Title: UTRN Utrophin in Cavia porcellus

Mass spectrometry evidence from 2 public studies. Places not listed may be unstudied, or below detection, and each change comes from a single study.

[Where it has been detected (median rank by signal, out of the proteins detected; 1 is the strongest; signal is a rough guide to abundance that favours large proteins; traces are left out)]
* choroid | no. 21 of 6700 (1 study)
* sclera | no. 41 of 6100 (1 study)
* retina | no. 900 of 6600 (1 study)
* cochlea | no. 810 of 1300 (1 study)